## NP_001231327.1 (pyruvate dehydrogenase E1 component subunit beta, mitochondrial) in Sus scrofa

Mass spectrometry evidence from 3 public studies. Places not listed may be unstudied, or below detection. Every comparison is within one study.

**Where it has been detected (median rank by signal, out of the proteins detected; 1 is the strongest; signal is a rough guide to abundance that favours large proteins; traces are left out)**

heart	rank 75 of 1300 (2 studies, 48 to 100)
skeletal muscle (thigh)	rank 150 of 1700 (1 study)
skeletal muscle (upper arm)	rank 150 of 1600 (1 study)
skeletal muscle	rank 190 of 1800 (2 studies, 160 to 230)
biceps femoris muscle	rank 170 of 910 (1 study)
triceps brachii muscle	rank 190 of 950 (1 study)
muscle satellite cells	rank 690 of 2700 (1 study)

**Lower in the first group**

DMD exon 52 deletion vs wild type, younger than 1 week, in skeletal muscle of domestic pigs: 1.7× (n=4)